Nufip1 FMR1-interacting protein NUFIP1 in Mus musculus

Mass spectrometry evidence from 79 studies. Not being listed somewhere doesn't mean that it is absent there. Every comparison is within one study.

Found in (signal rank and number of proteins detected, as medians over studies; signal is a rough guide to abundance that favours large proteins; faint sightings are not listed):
  activated CD4+ T cells [rank 1600 of 4600 (2 studies, 1200 to 2000)]
  E0771 cells [rank 2100 of 6000 (1 study)]
  BV-2 cells [rank 3200 of 6100 (2 studies, 2700 to 3600)]
  embryonic stem cells [rank 3100 of 5600 (17 studies, middle half 2700 to 3500)]
  embryo [rank 3200 of 5700 (1 study)]
  pluripotent stem cells [rank 3600 of 7000 (1 study)]
  lymph node T cells [rank 3600 of 7000 (1 study)]
  CD8+ T cells [rank 3700 of 7100 (7 studies, 2000 to 5300)]
  spermatogonia [rank 3400 of 5900 (2 studies, 2400 to 4400)]
  CGR8 cells [rank 3500 of 6000 (1 study)]
  B16-F10 cells [rank 3900 of 7400 (1 study)]
  J774A.1 cells [rank 3500 of 5900 (1 study)]
  cytotoxic T cells [rank 3300 of 5000 (1 study)]
  BMA3.1A7 cells [rank 3400 of 5500 (1 study)]
  immortalized bone marrow-derived macrophages [rank 3500 of 5700 (2 studies, 2900 to 4100)]
  bone marrow inflammatory monocytes [rank 3800 of 6700 (1 study)]
  cancer-associated fibroblasts [rank 3500 of 5500 (1 study)]
  MIN6 cells [rank 4400 of 8300 (1 study)]
  pancreatic epithelial cells [rank 3700 of 5400 (1 study)]
  gonadal white adipocytes [rank 4400 of 7600 (1 study)]
  Th2 cells [rank 4300 of 7200 (2 studies, 3700 to 4900)]
  embryonic fibroblasts [rank 4300 of 7100 (4 studies, 2000 to 5200)]
  somites [rank 4400 of 7500 (1 study)]
  IMG microglial cells [rank 4600 of 7700 (2 studies, 3900 to 5200)]
  CD4+ T cells [rank 4500 of 7400 (3 studies, 4200 to 4700)]
  activated B cells [rank 4700 of 7800 (2 studies, 3700 to 5700)]
  posterior presomitic mesoderm [rank 4600 of 7400 (1 study)]
  anterior presomitic mesoderm [rank 4700 of 7500 (1 study)]
  spermatocytes [rank 4500 of 7000 (1 study)]
  hematopoietic progenitor cells [rank 4500 of 6600 (1 study)]
  blood progenitor cells [rank 5100 of 8300 (1 study)]
  ML-1 cells [rank 4700 of 7000 (1 study)]
  T cells [rank 5000 of 7400 (1 study)]
  ovary [rank 5400 of 7900 (1 study)]
  hepatoma cells [rank 5900 of 8600 (1 study)]

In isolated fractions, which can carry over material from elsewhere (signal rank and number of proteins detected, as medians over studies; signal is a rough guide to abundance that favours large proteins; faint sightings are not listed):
  T-cell blasts, exosomes [rank 260 of 3100 (1 study)]
  T-cell blasts, T-cell immunological synaptosomes [rank 630 of 3300 (1 study)]
  embryonic stem cells, chromatin [rank 1300 of 5700 (2 studies, 1000 to 1500)]
  pluripotent stem cells, chromatin [rank 1400 of 5600 (1 study)]

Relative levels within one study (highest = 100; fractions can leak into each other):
  fractions of neural stem cells: cytosol 100, whole 67, nucleus 45

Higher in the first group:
  primary B cells from mouse lymph nodes, activated in culture; LPS + IL-4 stimulation vs naive: quantified only in LPS + IL-4 (n=3)
  primary B cells from mouse lymph nodes; activated vs naive: 3-fold (n=3)
  cytoplasmic fraction of bone marrow cells from INR leukemic mice co-cultured with bone marrow endothelial cells; Compound 27 Elovl1 inhibitor (5 days) vs vehicle: 5.6-fold (n=3)
  primary CD4+ T cells from mice transduced with an empty vector; CD3/CD28 activation for 24 h vs non-stimulated, empty vector: 1.6-fold (n=4)
  primary CD4+ T cells from mice transduced with an empty vector; CD3/CD28 activation for 48 h vs non-stimulated, empty vector: 1.7-fold (n=4)
  CD8+ T cells from wild-type mice; CD3/CD28 stimulation for 48 h vs not stimulated, Foxk1 knockout: 5-fold (n=4)
  EpCAM+ colonic epithelial cells sorted from distal colon of C57BL/6 mice; wild-type C. rodentium-attached cells (6 dpi) vs uninfected: 1.5-fold (n=3)
  mouse embryonic fibroblasts and early iPSC colonies during reprogramming with Yamanaka factors; CYLD-deficient vs wild-type, day 4 of reprogramming: 1.9-fold (n=3)
  mouse embryonic fibroblasts and early iPSC colonies during reprogramming with Yamanaka factors; day 3 vs day 0 of reprogramming, CYLD-deficient: 1.9-fold (n=3)
  mouse E14Tg2a embryonic stem cells; serum/LIF steady state vs 2iL ground state: 1.6-fold (n=3)
  mouse E14Tg2a embryonic stem cells; 2iL to serum/LIF for 1 day vs 2iL: 1.7-fold (n=3)
  primary hepatocytes isolated from mouse liver, cultured; Lrrc58 siRNA A vs scramble siRNA: 1.8-fold (n=5)
  immortalized mouse macrophages (wild type); LPS (6 h) vs untreated: 3.2-fold (n=3)
  immortalized mouse macrophages (wild type); LPS (24 h) vs untreated: 3.1-fold (n=3)
  immortalized mouse macrophages with CRISPR MARCKS knockout; LPS (6 h) vs untreated, in MARCKS knockout cells: 2.6-fold (n=3)
  mouse oocytes and preimplantation embryos; late 2-cell embryo vs late 1-cell embryo: quantified only in late 2-cell (n=3)
  sorted male germ cells from mouse testis; round spermatids vs late diplotene spermatocytes: 2.9-fold (n=3)
  sorted male germ cells from mouse testis; early pachytene vs zygotene spermatocytes: 2-fold (n=3)

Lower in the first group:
  splenic follicular B cells from mice, sorted and activated in culture with anti-IgM and IL-4 for 24 h; Myc knockout vs control: 1.8-fold (n=3)
  primary B cells from mouse lymph nodes, activated in culture; rapamycin vs no rapamycin, both with anti-IgM + anti-CD40 + IL-4: 3.1-fold (n=3)
  primary B cells from mouse lymph nodes; MYCi361 vs untreated, both activated: 1.9-fold (n=3)
  EpCAM+ colonic epithelial cells sorted from distal colon of C57BL/6 mice; C. rodentium-attached vs non-attached cells, wild-type infection at 6 dpi: 2.2-fold (n=3)
  EpCAM+ colonic epithelial cells sorted from distal colon of C57BL/6 mice; C. rodentium-attached vs non-attached cells, CRM12 infection at 6 dpi: 1.9-fold (n=3)
  mouse E14 embryonic stem cells; mTOR inhibitor (48 h) vs untreated: 1.6-fold (n=3)
  mouse EPP2 pancreatic cancer cells with doxycycline-induced Cas9; Ctu1 knockout vs control, both with 50 nM rapamycin: 1.6-fold (n=5)
  mouse EPP2 pancreatic cancer cells with doxycycline-induced Cas9; Elp3 knockout vs control, both with 50 nM rapamycin: 1.8-fold (n=5)
  mouse EPP2 pancreatic cancer cells with doxycycline-induced Cas9; 50 nM rapamycin (40 h) vs DMSO in Ctu1 knockout cells: 1.6-fold (n=5)
  mouse EPP2 pancreatic cancer cells with doxycycline-induced Cas9; 50 nM rapamycin (40 h) vs DMSO in Elp3 knockout cells: 1.6-fold (n=5)
  mouse embryonic stem cell-derived gastruloids; 120 h vs 0 h: 1.6-fold (n=3)
  peptidisc membrane protein library from liver of mice; high-fat diet with ethanol in drinking water vs untreated: 4.9-fold (n=3)
  sorted male germ cells from mouse testis; early diplotene vs late pachytene spermatocytes: 2-fold (n=3)

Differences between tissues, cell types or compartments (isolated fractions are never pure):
  Mus musculus membranes; lung vs liver: 2.4-fold lower (n=3)
  mouse neural stem cells; nucleus vs cytosol: 2.3-fold lower (n=4)
  Mus musculus T-cell blasts; TIS vs parental cell lysate: 51-fold higher (n=3)
  Mus musculus T-cell blasts; exosomes vs parental cell lysate: 240-fold higher (n=3)
  Mus musculus T-cell blasts; TIS vs parental cell lysate: 390-fold higher (n=3)
  Mus musculus T-cell blasts; exosomes vs parental cell lysate: 32-fold higher (n=3)

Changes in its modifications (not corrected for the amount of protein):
  S329 and/or S333 phosphorylation (Q9QXX8): mouse Ba/F3 pro-B cells expressing JAK2 V617F; Ybx1 shRNA knockdown vs non-targeting shRNA: 1.9-fold higher (n=4)
  S331 phosphorylation (Q9QXX8): mouse Ba/F3 pro-B cells expressing JAK2 V617F; Ybx1 shRNA knockdown vs non-targeting shRNA: 1.9-fold higher (n=4)
  S333 phosphorylation (Q9QXX8): ULK1/ULK2 double knockout mouse embryonic fibroblasts; HBSS starvation (1 h) vs fed DMEM, in ULK1-re-expressing cells: 2.1-fold lower (n=5)
  S333 phosphorylation (Q9QXX8): mouse embryonic stem cells (E14TG2a) differentiated towards epiblast-like cells; 72 h of epiblast-like cell induction vs untreated: 2.3-fold higher (n=4)
  S390 phosphorylation (Q9QXX8): mouse 3T3-L1 adipocytes differentiated in culture; chronic insulin vs untreated, both insulin-stimulated: 1.9-fold higher (n=4)
  S390 phosphorylation (Q9QXX8): mouse Ba/F3 pro-B cells expressing JAK2 V617F; MEK inhibitor vs DMSO: 2.9-fold lower (n=4)
  S394 phosphorylation (Q9QXX8): mouse Ba/F3 pro-B cells expressing JAK2 V617F; MEK inhibitor vs DMSO: 3-fold lower (n=4)
  S394 phosphorylation (Q9QXX8): mouse Ba/F3 cells expressing FLT3-ITD with the insertion in the juxtamembrane domain; quizartinib (24 h) vs untreated: 2.4-fold lower (n=4)
  S428 phosphorylation (Q9QXX8): ULK1/ULK2 double knockout mouse embryonic fibroblasts; HBSS starvation (1 h) vs fed DMEM, in ULK1-re-expressing cells: 2.6-fold lower (n=5)